## Akt1s1 AKT1 substrate 1, Rattus norvegicus [D3ZH75]

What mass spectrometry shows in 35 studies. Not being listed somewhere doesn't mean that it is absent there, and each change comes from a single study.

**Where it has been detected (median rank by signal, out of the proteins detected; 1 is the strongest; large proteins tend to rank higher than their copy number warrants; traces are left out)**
- cultured neuronal cells [rank 2200 of 6300 (1 study)]
- cerebellum molecular layer [rank 2000 of 5100 (1 study)]
- PC12 cells [rank 1800 of 3900 (1 study)]
- cardiac fibroblasts [rank 1600 of 2800 (1 study)]
- primitive heart tube [rank 2900 of 7100 (1 study)]
- cerebellar white matter [rank 2400 of 4900 (1 study)]
- cardiomyocytes [rank 2200 of 4000 (3 studies, 2100 to 2800)]
- INS-1 cells [rank 2500 of 5000 (1 study)]
- frontal cortex [rank 2800 of 5800 (2 studies, 1700 to 3800)]
- heart primordium [rank 3100 of 7200 (1 study)]
- submandibular gland [rank 2600 of 4700 (1 study)]
- cerebral cortex [rank 2400 of 3900 (1 study)]
- liver [rank 2900 of 5900 (2 studies, 2300 to 3500)]
- bone marrow mesenchymal stromal cells [rank 3300 of 7300 (1 study)]
- astrocytes [rank 2400 of 3700 (1 study)]
- hippocampus [rank 3500 of 8000 (3 studies, 2400 to 4100)]
- heart [rank 2700 of 4400 (5 studies, 1400 to 4300)]
- heart left ventricle [rank 2600 of 3900 (1 study)]
- nucleus accumbens [rank 3200 of 5900 (2 studies, 2800 to 3700)]
- cortical neurons [rank 2900 of 4700 (1 study)]
- neurointermediate lobe of pituitary [rank 3700 of 7300 (2 studies)]
- left ventricle [rank 3400 of 5400 (1 study)]
- left atrium [rank 3600 of 5600 (1 study)]
- right ventricle [rank 3600 of 5300 (1 study)]
- right atrium [rank 3800 of 5700 (1 study)]
- INS-1E cells [rank 6900 of 10000 (1 study)]

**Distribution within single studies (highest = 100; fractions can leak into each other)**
- fractions of INS-1E cells: cytoplasm 100, whole 21, nucleus 10, membranes 4

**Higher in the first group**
- 3 days of differentiation vs undifferentiated myoblasts [membrane-enriched fraction of rat L6 myoblast cell line differentiated into myotubes]: 1.6-fold (n=3)
- 7-day myotubes vs undifferentiated myoblasts [membrane-enriched fraction of rat L6 myoblast cell line differentiated into myotubes]: 1.8-fold (n=3)

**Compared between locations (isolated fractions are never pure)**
- cytoplasm vs total lysate [Rattus norvegicus INS-1E cells]: 3.2-fold higher (n=3)

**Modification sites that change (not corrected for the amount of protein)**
- S203 phosphorylation (D3ZH75): DNP vs untreated [differentiated rat L6 myotubes]: 12-fold higher (n=4)
- S213 phosphorylation (D3ZH75): hyperosmotic stress vs untreated [differentiated rat L6 myotubes]: 1.9-fold lower (n=3)
- S248 phosphorylation (D3ZH75): cyclosporine A (3 weeks) vs saline vehicle [kidney of Wistar rats]: 1.5-fold lower (n=4)
- T247 phosphorylation (D3ZH75): aripiprazole vs untreated [differentiated rat L6 myotubes]: 2.3-fold lower (n=4)
- T247 phosphorylation (D3ZH75): insulin vs basal, ad libitum diet [epitrochlearis muscle of 22-month-old male rats]: 4.3-fold higher (n=7)
- T247 phosphorylation (D3ZH75): insulin vs basal, ad libitum diet [epitrochlearis muscle of 22-month-old female rats]: 5.9-fold higher (n=6)
- T247 phosphorylation (D3ZH75): insulin vs basal, calorie restricted [epitrochlearis muscle of 22-month-old female rats]: 7.1-fold higher (n=7)